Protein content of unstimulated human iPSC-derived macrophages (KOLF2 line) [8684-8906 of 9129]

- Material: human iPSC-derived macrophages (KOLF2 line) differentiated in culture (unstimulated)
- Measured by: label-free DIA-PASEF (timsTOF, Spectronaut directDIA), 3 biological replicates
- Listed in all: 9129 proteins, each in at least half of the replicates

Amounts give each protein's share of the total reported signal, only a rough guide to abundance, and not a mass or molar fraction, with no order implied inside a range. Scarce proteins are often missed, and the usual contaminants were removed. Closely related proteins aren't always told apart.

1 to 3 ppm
- ACOT4 (Peroxisomal succinyl-coenzyme A thioesterase)
- ACSM3 (Acyl-coenzyme A synthetase ACSM3, mitochondrial)
- ACVR1 (Activin receptor type-1)
- AHDC1 (Transcription factor Gibbin)
- AK5 (Adenylate kinase isoenzyme 5)
- AKR1C3 (Aldo-keto reductase family 1 member C3)
- ALG14 (UDP-N-acetylglucosamine transferase subunit ALG14)
- ALS2CL (ALS2 C-terminal-like protein)
- ANGPTL2 (Angiopoietin-related protein 2)
- ANXA8/ANXA8L1 (Annexin A8)
- ARID5A (AT-rich interactive domain-containing protein 5A)
- ARMCX5 (Armadillo repeat-containing X-linked protein 5)
- ASPHD1 (Aspartate beta-hydroxylase domain-containing protein 1)
- ASPHD2 (Aspartate beta-hydroxylase domain-containing protein 2)
- ASTE1 (Single-strand DNA endonuclease ASTE1)
- BARD1 (BRCA1-associated RING domain protein 1)
- BBX (HMG box transcription factor BBX)
- BCL2A1 (Bcl-2-related protein A1)
- BMF (Bcl-2-modifying factor)
- C19orf47 (Uncharacterized protein C19orf47)
- C1orf174 (UPF0688 protein C1orf174)
- C1RL (Complement C1r subcomponent-like protein)
- C22orf39 (Synaptic plasticity regulator PANTS)
- CACNB3 (Voltage-dependent L-type calcium channel subunit beta-3)
- CASP8AP2 (CASP8-associated protein 2)
- CCDC61 (Centrosomal protein CCDC61)
- CCDC85B (Coiled-coil domain-containing protein 85B)
- CCL20 (C-C motif chemokine 20)
- CD72 (B-cell differentiation antigen CD72)
- CDCA3 (Cell division cycle-associated protein 3)
- CENPP (Centromere protein P)
- CEP112 (Centrosomal protein of 112 kDa)
- CEP57 (Centrosomal protein of 57 kDa)
- CFH (Complement factor H)
- CHI3L2 (Chitinase-3-like protein 2)
- CHML (Rab proteins geranylgeranyltransferase component A 2)
- CIBAR1 (CBY1-interacting BAR domain-containing protein 1)
- CKAP2L (Cytoskeleton-associated protein 2-like)
- CLK4 (Dual specificity protein kinase CLK4)
- CNNM2 (Metal transporter CNNM2)
- CRAMP1 (Protein cramped-like)
- CREB3L1 (Cyclic AMP-responsive element-binding protein 3-like protein 1)
- CTH (Cystathionine gamma-lyase)
- CTSF (Cathepsin F)
- CUEDC2 (CUE domain-containing protein 2)
- CWF19L2 (CWF19-like protein 2)
- CYGB (Cytoglobin)
- CYTIP (Cytohesin-interacting protein)
- DAB2IP (Disabled homolog 2-interacting protein)
- DCLK1 (Serine/threonine-protein kinase DCLK1)
- DCLK3 (Serine/threonine-protein kinase DCLK3)
- DISP1 (Protein dispatched homolog 1)
- DPEP2 (Dipeptidase 2)
- DPF3 (Zinc finger protein DPF3)
- DUSP21 (Dual specificity protein phosphatase 21)
- ECT2 (Protein ECT2)
- EFCAB12 (EF-hand calcium-binding domain-containing protein 12)
- EFEMP2 (EGF-containing fibulin-like extracellular matrix protein 2)
- EGFL7 (Epidermal growth factor-like protein 7)
- ELF2 (ETS-related transcription factor Elf-2)
- ENTPD5 (Nucleoside diphosphate phosphatase ENTPD5)
- EPB41L5 (Band 4.1-like protein 5)
- EPSTI1 (Epithelial-stromal interaction protein 1)
- ESCO1 (N-acetyltransferase ESCO1)
- ETNPPL (Ethanolamine-phosphate phospho-lyase)
- F3 (Tissue factor)
- FAAP20 (Fanconi anemia core complex-associated protein 20)
- FAM53B (Protein FAM53B)
- FANCA (Fanconi anemia group A protein)
- FANCB (Fanconi anemia group B protein)
- FANCE (Fanconi anemia group E protein)
- FASTK (Fas-activated serine/threonine kinase)
- FBXO41 (F-box only protein 41)
- FGFRL1 (Fibroblast growth factor receptor-like 1)
- GABRG2 (Gamma-aminobutyric acid receptor subunit gamma-2)
- GGT5 (Glutathione hydrolase 5 proenzyme)
- GIMAP6 (GTPase IMAP family member 6)
- GLUD2 (Glutamate dehydrogenase 2, mitochondrial)
- GPR82 (Probable G-protein coupled receptor 82)
- GTF3A (Transcription factor IIIA)
- HASPIN (Serine/threonine-protein kinase haspin)
- HIC1 (Hypermethylated in cancer 1 protein)
- HJURP (Holliday junction recognition protein)
- HROB (Homologous recombination OB-fold protein)
- HS3ST2 (Heparan sulfate glucosamine 3-O-sulfotransferase 2)
- IFFO1 (Non-homologous end joining factor IFFO1)
- IGF1R (Insulin-like growth factor 1 receptor)
- IL2RA (Interleukin-2 receptor subunit alpha)
- IRAG1 (Inositol 1,4,5-triphosphate receptor associated 1)
- ISG20 (Interferon-stimulated gene 20 kDa protein)
- ITGB7 (Integrin beta-7)
- ITPKB (Inositol-trisphosphate 3-kinase B)
- JADE1 (Protein Jade-1)
- JAM3 (Junctional adhesion molecule C)
- JCAD (Junctional cadherin 5-associated protein)
- KAT2A (Histone acetyltransferase KAT2A)
- KDM7A (Lysine-specific demethylase 7A)
- KLF10 (Krueppel-like factor 10)
- KLF3 (Krueppel-like factor 3)
- LAMA5 (Laminin subunit alpha-5)
- LAMP3 (Lysosome-associated membrane glycoprotein 3)
- LARP6 (La-related protein 6)
- LHX1 (LIM/homeobox protein Lhx1)
- LIPG (Endothelial lipase)
- LMO4 (LIM domain transcription factor LMO4)
- LOXL1 (Lysyl oxidase homolog 1)
- LPAR1 (Lysophosphatidic acid receptor 1)
- LRG1 (Leucine-rich alpha-2-glycoprotein)
- LRIG1 (Leucine-rich repeats and immunoglobulin-like domains protein 1)
- LRR1 (Leucine-rich repeat protein 1)
- LRRC15 (Leucine-rich repeat-containing protein 15)
- LTBP1 (Latent-transforming growth factor beta-binding protein 1)
- LYPD1 (Ly6/PLAUR domain-containing protein 1)
- MBIP (MAP3K12-binding inhibitory protein 1)
- MICALL2 (MICAL-like protein 2)
- MPND (MPN domain-containing protein)
- MPP7 (MAGUK p55 subfamily member 7)
- MSL3B (MSL complex subunit 3B)
- MUS81 (Structure-specific endonuclease subunit MUS81)
- NCAM1 (Neural cell adhesion molecule 1)
- NCR3LG1 (Natural cytotoxicity triggering receptor 3 ligand 1)
- NDEL1 (Nuclear distribution protein nudE-like 1)
- NEGR1 (Neuronal growth regulator 1)
- NLRC5 (Protein NLRC5)
- NME9 (Thioredoxin domain-containing protein 6)
- NMNAT3 (Nicotinamide/nicotinic acid mononucleotide adenylyltransferase 3)
- NOL12 (Nucleolar protein 12)
- NOTCH3 (Neurogenic locus notch homolog protein 3)
- NPIPB5/NPIPB4/NPIPB12/… (Nuclear pore complex-interacting protein family member B5)
- NRROS (Transforming growth factor beta activator LRRC33)
- NSD1 (Histone-lysine N-methyltransferase, H3 lysine-36 specific)
- NUDT13 (NAD(P)H pyrophosphatase NUDT13, mitochondrial)
- ORM1 (Alpha-1-acid glycoprotein 1)
- PABIR1 (PPP2R1A-PPP2R2A-interacting phosphatase regulator 1)
- PASK (PAS domain-containing serine/threonine-protein kinase)
- PCDH10 (Protocadherin-10)
- PCDH12 (Protocadherin-12)
- PCDHB3 (Protocadherin beta-3)
- PCDHB5 (Protocadherin beta-5)
- PCLAF (PCNA-associated factor)
- PDE7A (High affinity 3',5'-cyclic-AMP phosphodiesterase 7A)
- PDGFRL (Platelet-derived growth factor receptor-like protein)
- PER1 (Period circadian protein homolog 1)
- PHACTR2 (Phosphatase and actin regulator 2)
- PIAS3 (E3 SUMO-protein ligase PIAS3)
- PIBF1 (Progesterone-induced-blocking factor 1)
- PINX1 (PIN2/TERF1-interacting telomerase inhibitor 1)
- PITPNM2 (Membrane-associated phosphatidylinositol transfer protein 2)
- PLPP3 (Phospholipid phosphatase 3)
- PLPP6 (Polyisoprenoid diphosphate/phosphate phosphohydrolase PLPP6)
- PM20D2 (Xaa-Arg dipeptidase)
- PPM1D (Protein phosphatase 1D)
- PRKG2 (cGMP-dependent protein kinase 2)
- PRPF40B (Pre-mRNA-processing factor 40 homolog B)
- PTGER4 (Prostaglandin E2 receptor EP4 subtype)
- PTPN14 (Tyrosine-protein phosphatase non-receptor type 14)
- PYGO2 (Pygopus homolog 2)
- RAD51 (DNA repair protein RAD51 homolog 1)
- RASGRF1 (Ras-specific guanine nucleotide-releasing factor 1)
- RASSF1 (Ras association domain-containing protein 1)
- RBM18 (Probable RNA-binding protein 18)
- RBM43 (RNA-binding protein 43)
- RESF1 (Retroelement silencing factor 1)
- RFNG (Beta-1,3-N-acetylglucosaminyltransferase radical fringe)
- RHOU (Rho-related GTP-binding protein RhoU)
- RLIM (E3 ubiquitin-protein ligase RLIM)
- RMI1 (RecQ-mediated genome instability protein 1)
- RPAP2 (Putative RNA polymerase II subunit B1 CTD phosphatase RPAP2)
- RUSC2 (AP-4 complex accessory subunit RUSC2)
- SCG2 (Secretogranin-2)
- SCML2 (Sex comb on midleg-like protein 2)
- SEMA4D (Semaphorin-4D)
- SENP5 (Sentrin-specific protease 5)
- SESN1 (Sestrin-1)
- SIX4 (Homeobox protein SIX4)
- SLC35E2B (Solute carrier family 35 member E2B)
- SLC41A2 (Solute carrier family 41 member 2)
- SLC4A4 (Electrogenic sodium bicarbonate cotransporter 1)
- SLCO4A1 (Solute carrier organic anion transporter family member 4A1)
- SNX21 (Sorting nexin-21)
- SP3 (Transcription factor Sp3)
- SPOCK1 (Testican-1)
- SPRED2 (Sprouty-related, EVH1 domain-containing protein 2)
- SRPX (Sushi repeat-containing protein SRPX)
- SS18L1 (Calcium-responsive transactivator)
- ST6GALNAC4 (Alpha-N-acetyl-neuraminyl-2,3-beta-galactosyl-1,3-N-acetyl-galactosaminide alpha-2,6-sialyltransferase)
- STK17A (Serine/threonine-protein kinase 17A)
- SUCO (SUN domain-containing ossification factor)
- TADA2A (Transcriptional adapter 2-alpha)
- TASOR2 (Protein TASOR 2)
- TCEAL4 (Transcription elongation factor A protein-like 4)
- TCF12 (Transcription factor 12)
- TCP11L2 (T-complex protein 11-like protein 2)
- TEK (Angiopoietin-1 receptor)
- TENM2 (Teneurin-2)
- TEX15 (Testis-expressed protein 15)
- TP53 (Cellular tumor antigen p53)
- TRDMT1 (tRNA (cytosine(38)-C(5))-methyltransferase)
- TRIM23 (E3 ubiquitin-protein ligase TRIM23)
- TSC22D3 (TSC22 domain family protein 3)
- TUBE1 (Tubulin epsilon chain)
- UBOX5 (RING finger protein 37)
- ULBP3 (UL16-binding protein 3)
- UNC13C (Protein unc-13 homolog C)
- UQCC4 (Ubiquinol-cytochrome c reductase complex assembly factor 4)
- USP35 (Ubiquitin carboxyl-terminal hydrolase 35)
- USP36 (Ubiquitin carboxyl-terminal hydrolase 36)
- USP46 (Ubiquitin carboxyl-terminal hydrolase 46)
- USP53 (Ubiquitin carboxyl-terminal hydrolase 53)
- VWA1 (von Willebrand factor A domain-containing protein 1)
- ZBED4 (Zinc finger BED domain-containing protein 4)
- ZBTB14 (Zinc finger and BTB domain-containing protein 14)
- ZBTB9 (Zinc finger and BTB domain-containing protein 9)
- ZC3H10 (Zinc finger CCCH domain-containing protein 10)
- ZCCHC24 (Zinc finger CCHC domain-containing protein 24)
- ZFYVE28 (Lateral signaling target protein 2 homolog)
- ZMAT3 (Zinc finger matrin-type protein 3)
- ZNF195 (Zinc finger protein 195)
- ZNF217 (Zinc finger protein 217)
- ZNF277 (Zinc finger protein 277)
- ZNF573 (Zinc finger protein 573)
- ZNF740 (Zinc finger protein 740)
- ZNF804A (Zinc finger protein 804A)